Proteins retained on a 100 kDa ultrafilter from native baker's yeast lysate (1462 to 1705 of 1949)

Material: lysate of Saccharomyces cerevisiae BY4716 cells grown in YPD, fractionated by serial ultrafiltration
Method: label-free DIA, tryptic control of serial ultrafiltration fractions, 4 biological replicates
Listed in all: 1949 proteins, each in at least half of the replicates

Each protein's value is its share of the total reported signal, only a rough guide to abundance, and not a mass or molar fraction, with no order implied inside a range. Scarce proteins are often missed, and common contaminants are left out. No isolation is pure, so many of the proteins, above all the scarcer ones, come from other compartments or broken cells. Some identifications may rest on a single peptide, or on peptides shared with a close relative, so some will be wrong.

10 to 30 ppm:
ACF4 – Assembly-complementing factor 4
ADE8 – Phosphoribosylglycinamide formyltransferase
AFT1 – Iron-regulated transcriptional activator AFT1: usual location: nucleus
AHA1 – Hsp90 co-chaperone AHA1: usual location: cytoplasm
AIM41 – Altered inheritance of mitochondria protein 41, mitochondrial: usual location: mitochondrion
AIM9 – Altered inheritance of mitochondria protein 9, mitochondrial: usual location: mitochondrion
AKR1 – Palmitoyltransferase AKR1: usual location: early endosome membrane and Golgi
ALR1 – Magnesium transporter ALR1: usual location: cell membrane
ARB1 – ABC transporter ATP-binding protein ARB1: usual location: cytoplasm and nucleus
ARC35 – Actin-related protein 2/3 complex subunit 2: usual location: cytoplasm and cytoskeleton
ARO7 – Chorismate mutase: usual location: cytoplasm
BCH1 – Protein BCH1: usual location: Golgi
BDH1 – (R,R)-butanediol dehydrogenase: usual location: cytoplasm
BEM1 – Bud emergence protein 1: usual location: cytoplasm and cytoskeleton
BEM2 – GTPase-activating protein BEM2/IPL2
BUD13 – Pre-mRNA-splicing factor CWC26: usual location: cytoplasm and nucleus
BUD27 – Bud site selection protein 27: usual location: cytoplasm
CAB3 – Coenzyme A biosynthesis protein 3: usual location: cytoplasm
CBF5 – H/ACA ribonucleoprotein complex subunit CBF5: usual location: nucleus and nucleolus
CBR1 – NADH-cytochrome b5 reductase 1: usual location: mitochondrion
CCT5 – T-complex protein 1 subunit epsilon: usual location: cytoplasm
CDC25 – Cell division control protein 25: usual location: membrane
CDC28 – Cyclin-dependent kinase 1
CHD1 – Chromo domain-containing protein 1: usual location: nucleus
CIC1 – Proteasome-interacting protein CIC1: usual location: nucleus and nucleolus
CIT1 – Citrate synthase, mitochondrial: usual location: mitochondrion
CKB2 – Casein kinase II subunit beta'
CMK2 – Calcium/calmodulin-dependent protein kinase II
CPA2 – Carbamoyl phosphate synthase arginine-specific large chain: usual location: cytoplasm
CSA1 – CDC5 pindle pole body anchor protein 1: usual location: nucleus and cytoplasm
CSM1 – Monopolin complex subunit CSM1: usual location: nucleus and nucleolus
CTI6 – Histone deacetylase complex subunit CTI6: usual location: nucleus
CTR9 – RNA polymerase-associated protein CTR9: usual location: nucleus and nucleoplasm
CWC15 – Pre-mRNA-splicing factor CWC15: usual location: nucleus
CWC25 – Pre-mRNA-splicing factor CWC25: usual location: nucleus
DAP1 – Damage response protein 1
DBP2 – ATP-dependent RNA helicase DBP2: usual location: cytoplasm and nucleus
DHH1 – ATP-dependent RNA helicase DHH1: usual location: cytoplasm and p-body
DNM1 – Dynamin-related protein DNM1: usual location: mitochondrion
DSD1 – D-serine dehydratase
EAF6 – Chromatin modification-related protein EAF6: usual location: nucleus
ECM16 – Probable ATP-dependent RNA helicase DHR1: usual location: nucleus and nucleolus
ECM25 – Protein ECM25: usual location: cytoplasm
ECM29 – Proteasome component ECM29: usual location: cytoplasm and nucleus
ECM38 – Glutathione hydrolase proenzyme: usual location: vacuole
EFG1 – rRNA-processing protein EFG1: usual location: nucleus and nucleolus
ELC1 – Elongin-C: usual location: cytoplasm and nucleus
ELO3 – Fatty acid elongase 3: usual location: endoplasmic reticulum
ENP1 – Essential nuclear protein 1: usual location: cytoplasm and nucleus
ENT4 – Epsin-4
ERG1 – Squalene epoxidase ERG1: usual location: microsome membrane and endoplasmic reticulum
ERG12 – Mevalonate kinase: usual location: cytoplasm and cytosol
ERG27 – 3-keto-steroid reductase ERG27: usual location: endoplasmic reticulum and lipid droplet
ERG8 – Phosphomevalonate kinase: usual location: cytoplasm
ERV2 – FAD-linked sulfhydryl oxidase ERV2: usual location: endoplasmic reticulum
ESF1 – Pre-rRNA-processing protein ESF1: usual location: nucleus and nucleolus
FAB1 – 1-phosphatidylinositol 3-phosphate 5-kinase FAB1: usual location: vacuole and endosome membrane
FCF2 – rRNA-processing protein FCF2: usual location: nucleus and nucleolus
FDC1 – Ferulic acid decarboxylase 1: usual location: cytoplasm
FHL1 – Pre-rRNA-processing protein FHL1: usual location: nucleus
FIT2 – Facilitator of iron transport 2: usual location: secreted and cell wall
FKH1 – Fork head protein homolog 1: usual location: nucleus and cytoplasm
FLC2 – Flavin carrier protein 2: usual location: endoplasmic reticulum
FMP16 – Protein FMP16, mitochondrial: usual location: mitochondrion
FPK1 – Flippase kinase 1: usual location: cytoplasm and cell membrane
FRA1 – Putative Xaa-Pro aminopeptidase FRA1: usual location: cytoplasm
FYV6 – Protein FYV6: usual location: nucleus and chromosome
FZF1 – Zinc finger protein FZF1: usual location: nucleus
GAL11 – Mediator of RNA polymerase II transcription subunit 15: usual location: nucleus
GFD1 – mRNA transport factor GFD1: usual location: cytoplasm and nucleus
GPA2 – Guanine nucleotide-binding protein alpha-2 subunit: usual location: cell membrane
GRE3 – NADPH-dependent aldose reductase GRE3: usual location: cytoplasm and nucleus
GSF2 – Glucose-signaling factor 2: usual location: endoplasmic reticulum
HAT2 – Histone acetyltransferase type B subunit 2: usual location: cytoplasm and nucleus
HBT1 – Protein HBT1: usual location: cytoplasm
HEL2 – E3 ubiquitin-protein ligase HEL2: usual location: cytoplasm
HIS5 – Histidinol-phosphate aminotransferase
HNT2 – Bis(5'-adenosyl)-triphosphatase: usual location: cytoplasm and nucleus
HOT1 – High-osmolarity-induced transcription protein 1: usual location: nucleus
HPC2 – Histone promoter control protein 2: usual location: nucleus and chromosome
HRK1 – Serine/threonine-protein kinase HRK1: usual location: cytoplasm
HRR25 – Casein kinase I homolog HRR25: usual location: cytoplasm and nucleus
HSE1 – Class E vacuolar protein-sorting machinery protein HSE1: usual location: endosome membrane
HSF1 – Heat shock transcription factor: usual location: nucleus
HSP78 – Heat shock protein 78, mitochondrial: usual location: mitochondrion
IAH1 – Isoamyl acetate-hydrolyzing esterase
IES2 – Ino eighty subunit 2: usual location: nucleus
ILV2 – Acetolactate synthase catalytic subunit, mitochondrial: usual location: mitochondrion
JSN1 – Protein JSN1
KIC1 – Serine/threonine-protein kinase KIC1
KIN2 – Serine/threonine-protein kinase KIN2: usual location: cytoplasm and cell membrane
KRE9 – Cell wall synthesis protein KRE9: usual location: secreted and cell wall
LAM5 – Membrane-anchored lipid-binding protein LAM5: usual location: endoplasmic reticulum
LCB5 – Sphingoid long chain base kinase 5: usual location: Golgi
LHS1 – Heat shock protein 70 homolog LHS1: usual location: endoplasmic reticulum
LRE1 – Laminarase-resistance protein LRE1
LSM1 – LSM1-LSM7 complex subunit LSM1: usual location: nucleus and cytoplasm
LSM7 – LSM complex subunit LSM7: usual location: nucleus and nucleolus
LYS1 – Saccharopine dehydrogenase [NAD(+), L-lysine-forming]: usual location: peroxisome
MAK21 – Ribosome biogenesis protein MAK21: usual location: nucleus and nucleolus
MAS1 – Mitochondrial-processing peptidase subunit beta: usual location: mitochondrion
MCM1 – Pheromone receptor transcription factor: usual location: nucleus
MIC10 – MICOS complex subunit MIC10: usual location: mitochondrion
MIC19 – MICOS complex subunit MIC19: usual location: mitochondrion
MOT2 – General negative regulator of transcription subunit 4: usual location: cytoplasm and nucleus
MPE1 – Protein MPE1: usual location: nucleus
MTR4 – ATP-dependent RNA helicase DOB1: usual location: nucleus
NBR9 – Endonuclease NBR9: usual location: cytoplasm
NHP10 – Non-histone protein 10: usual location: nucleus
NHX1 – Endosomal/prevacuolar sodium/hydrogen exchanger: usual location: endosome membrane and prevacuolar compartment membrane
NMD2 – Nonsense-mediated mRNA decay protein 2: usual location: cytoplasm
NOB1 – 20S-pre-rRNA D-site endonuclease NOB1: usual location: cytoplasm and nucleus
NOC2 – Nucleolar complex protein 2: usual location: nucleus and nucleolus
NOC3 – Nucleolar complex-associated protein 3: usual location: nucleus and nucleolus
NOP15 – Ribosome biogenesis protein 15: usual location: cytoplasm and nucleus
NOP53 – Ribosome biogenesis protein NOP53: usual location: nucleus and nucleolus
NOP7 – Pescadillo homolog: usual location: nucleus and nucleolus
NOT5 – General negative regulator of transcription subunit 5: usual location: cytoplasm and nucleus
NPR1 – Nitrogen permease reactivator protein: usual location: cytoplasm
NTC20 – Pre-mRNA-splicing factor NTC20: usual location: nucleus
NUP53 – Nucleoporin NUP53: usual location: nucleus and nuclear pore complex
OPY2 – Protein OPY2: usual location: cell membrane and vacuole
OST2 – Dolichyl-diphosphooligosaccharide--protein glycosyltransferase subunit OST2: usual location: endoplasmic reticulum
PAF1 – RNA polymerase II-associated protein 1: usual location: nucleus and nucleoplasm
PAN3 – PAN2-PAN3 deadenylation complex subunit PAN3: usual location: cytoplasm
PCL6 – PHO85 cyclin-6: usual location: cytoplasm and nucleus
PEA2 – Protein PEA2
PFK26 – 6-phosphofructo-2-kinase 1
PHB2 – Prohibitin-2: usual location: mitochondrion
PHO13 – 4-nitrophenylphosphatase
PIM1 – Lon protease homolog, mitochondrial: usual location: mitochondrion
POL30 – Proliferating cell nuclear antigen: usual location: nucleus
PPH22 – Serine/threonine-protein phosphatase PP2A-2 catalytic subunit
PPZ2 – Serine/threonine-protein phosphatase PP-Z2
PRE4 – Proteasome subunit beta type-7: usual location: cytoplasm and nucleus
PRM4 – Pheromone-regulated membrane protein 4: usual location: membrane
PRT1 – Eukaryotic translation initiation factor 3 subunit B: usual location: cytoplasm
PRY3 – Cell wall protein PRY3: usual location: secreted and cell wall
PSP2 – Protein PSP2: usual location: cytoplasm and p-body
PSR1 – Phosphatase PSR1: usual location: cell membrane
PTR2 – Peptide transporter PTR2: usual location: membrane
PUP3 – Proteasome subunit beta type-3: usual location: cytoplasm and nucleus
PUS4 – tRNA pseudouridine synthase 4: usual location: nucleus and mitochondrion
PUS7 – Multisubstrate pseudouridine synthase 7: usual location: nucleus and cytoplasm
RAD9 – DNA repair protein RAD9: usual location: nucleus
RAV1 – Regulator of V-ATPase in vacuolar membrane protein 1: usual location: endomembrane system
RET3 – Coatomer subunit zeta: usual location: cytoplasm and Golgi
RFA1 – Replication factor A protein 1: usual location: nucleus
RFC1 – Replication factor C subunit 1: usual location: nucleus
RGA1 – Rho-type GTPase-activating protein 1
RGA2 – Rho-type GTPase-activating protein 2
RGC1 – Regulator of the glycerol channel 1: usual location: cytoplasm
RIB4 – 6,7-dimethyl-8-ribityllumazine synthase: usual location: mitochondrion
RIB5 – Riboflavin synthase
RLF2 – Chromatin assembly factor 1 subunit A: usual location: nucleus
RNR3 – Ribonucleoside-diphosphate reductase large chain 2: usual location: cytoplasm
ROK1 – ATP-dependent RNA helicase ROK1: usual location: nucleus and nucleolus
RPB10 – DNA-directed RNA polymerases I, II, and III subunit RPABC5: usual location: nucleus and nucleolus
RPC11 – DNA-directed RNA polymerase III subunit RPC10: usual location: nucleus and nucleolus
RPC17 – DNA-directed RNA polymerase III subunit RPC9: usual location: nucleus
RPL30 – Large ribosomal subunit protein eL30: usual location: cytoplasm
RRP1 – Ribosomal RNA-processing protein 1: usual location: nucleus and nucleolus
RRP46 – Exosome complex component RRP46: usual location: cytoplasm and nucleus
RTG1 – Retrograde regulation protein 1: usual location: nucleus
RUD3 – GRIP domain-containing protein RUD3: usual location: Golgi
RVB2 – RuvB-like protein 2: usual location: nucleus and nucleoplasm
SAC1 – Phosphatidylinositol-3-phosphatase SAC1: usual location: endoplasmic reticulum and Golgi
SBE22 – Protein SBE22: usual location: cytoplasm and Golgi
SCJ1 – DnaJ-related protein SCJ1: usual location: endoplasmic reticulum
SEC72 – Translocation protein SEC72: usual location: cytoplasm
SFB3 – SED5-binding protein 3: usual location: cytoplasm and Golgi
SFH1 – Chromatin structure-remodeling complex subunit SFH1: usual location: nucleus
SFL1 – Flocculation suppression protein: usual location: nucleus
SHG1 – COMPASS component SHG1: usual location: nucleus
SIP1 – SNF1 protein kinase subunit beta-1: usual location: cytoplasm and vacuole
SKI3 – Superkiller protein 3: usual location: cytoplasm and nucleus
SKI7 – Superkiller protein 7: usual location: cytoplasm
SKN1 – Beta-glucan synthesis-associated protein SKN1: usual location: membrane
SKO1 – CRE-binding bZIP protein SKO1: usual location: nucleus
SKY1 – Serine/threonine-protein kinase SKY1
SLN1 – Osmosensing histidine protein kinase SLN1: usual location: cell membrane
SLT2 – Mitogen-activated protein kinase SLT2/MPK1
SLY1 – Protein SLY1: usual location: cytoplasm and membrane
SMY2 – Protein SMY2: usual location: cytoplasm
SNF2 – Transcription regulatory protein SNF2: usual location: nucleus
SNL1 – HSP70 co-chaperone SNL1: usual location: endoplasmic reticulum and nucleus
SOK1 – Protein SOK1: usual location: nucleus
SPC42 – Spindle pole body component SPC42: usual location: nucleus and cytoplasm
SPE2 – S-adenosylmethionine decarboxylase proenzyme
SPT8 – SAGA complex subunit SPT8: usual location: nucleus
SRB4 – Mediator of RNA polymerase II transcription subunit 17: usual location: nucleus
SRM1 – Guanine nucleotide exchange factor SRM1: usual location: nucleus
SRN2 – Protein SRN2: usual location: cytoplasm and endosome
SRP40 – Suppressor protein SRP40
SRP68 – Signal recognition particle subunit SRP68: usual location: cytoplasm and nucleus
SSM4 – ERAD-associated E3 ubiquitin-protein ligase DOA10: usual location: endoplasmic reticulum and nucleus
STE12 – Protein STE12: usual location: nucleus
STF1 – F(1)-ATPase inhibitor STF1, mitochondrial: usual location: mitochondrion
SUA7 – Transcription initiation factor IIB: usual location: nucleus
SVL3 – Styryl dye vacuolar localization protein 3: usual location: cytoplasm and bud
SWP1 – Dolichyl-diphosphooligosaccharide--protein glycosyltransferase subunit SWP1: usual location: endoplasmic reticulum
SYN8 – Syntaxin-8: usual location: endosome membrane
TAF9 – SAGA complex/transcription factor TFIID complex subunit TAF9: usual location: nucleus
TDA3 – Putative oxidoreductase TDA3: usual location: cytoplasm and late endosome
TFA1 – Transcription initiation factor IIE subunit alpha: usual location: nucleus
TFB1 – General transcription and DNA repair factor IIH subunit TFB1: usual location: nucleus
TFG2 – Transcription initiation factor IIF subunit beta: usual location: nucleus
TGL1 – Sterol esterase TGL1: usual location: lipid droplet and membrane
TIP41 – Type 2A phosphatase activator TIP41: usual location: cytoplasm and nucleus
TOP2 – DNA topoisomerase 2: usual location: nucleus
TPK2 – cAMP-dependent protein kinase type 2
TPS2 – Trehalose-phosphatase: usual location: cytoplasm
TRS31 – Trafficking protein particle complex subunit 31: usual location: Golgi and endoplasmic reticulum
TY1B-PR3 – Transposon Ty1-PR3 Gag-Pol polyprotein: usual location: cytoplasm and nucleus
UBC9 – SUMO-conjugating enzyme UBC9: usual location: nucleus
UBP10 – Ubiquitin carboxyl-terminal hydrolase 10: usual location: nucleus and chromosome
UTP23 – rRNA-processing protein UTP23: usual location: mitochondrion and nucleus
VAM7 – Vacuolar morphogenesis protein 7: usual location: vacuole
VPS24 – Vacuolar protein-sorting-associated protein 24: usual location: endosome membrane and endomembrane system
VPS54 – Vacuolar protein sorting-associated protein 54: usual location: Golgi and endosome membrane
WHI4 – Protein WHI4: usual location: cytoplasm
YBL036C – Pyridoxal phosphate homeostasis protein: usual location: cytoplasm and nucleus
YBR056W – Uncharacterized glycosyl hydrolase YBR056W: usual location: mitochondrion
YBR126W-A – Uncharacterized protein YBR126W-A: usual location: endoplasmic reticulum and membrane
YBT1 – ATP-dependent bile acid permease: usual location: vacuole
YCL012C – UPF0357 protein YCL012C
YDL085C-A – SERF-like protein YDL085C-A: usual location: cytoplasm and nucleus
YER034W – Uncharacterized protein YER034W
YER079W – Uncharacterized protein YER079W
YGL108C – Uncharacterized protein YGL108C: usual location: cytoplasm and cytosol
YGR201C – Putative elongation factor 1 gamma homolog
YJL070C – Inactive deaminase YJL070C
YJL218W – Putative acetyltransferase YJL218W
YKL063C – Uncharacterized protein YKL063C
YKL069W – Free methionine-R-sulfoxide reductase: usual location: cytoplasm and nucleus
YLR407W – Uncharacterized protein YLR407W: usual location: cytoplasm and cell cortex
YMR027W – Damage-control phosphatase YMR027W
YOP1 – Protein YOP1: usual location: endoplasmic reticulum and Golgi
YOR020W-A – Uncharacterized protein YOR020W-A: usual location: mitochondrion
YOR304C-A – Uncharacterized protein YOR304C-A: usual location: cytoplasm and bud
YPL229W – Uncharacterized protein YPL229W: usual location: cytoplasm
YPR1 – Aldehyde reductase YPR1: usual location: cytoplasm
YRB2 – Ran-specific GTPase-activating protein 2: usual location: nucleus
ZIM17 – Mitochondrial protein import protein ZIM17: usual location: mitochondrion